# Candida albicans Cta3p (CTA3) [A0A1D8PF53]

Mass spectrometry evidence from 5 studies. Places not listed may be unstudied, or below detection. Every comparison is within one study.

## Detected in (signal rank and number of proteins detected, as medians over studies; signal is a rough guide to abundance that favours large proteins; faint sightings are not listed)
- cultured cells  #730 of 3600 (3 studies, 660 to 1400)
- bone marrow-derived macrophages (Mus musculus with Candida albicans)  #3100 of 9300 (1 study)

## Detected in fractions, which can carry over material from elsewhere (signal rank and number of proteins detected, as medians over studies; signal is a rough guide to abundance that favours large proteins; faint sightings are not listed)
- cultured cells, mitochondria  #540 of 2000 (1 study)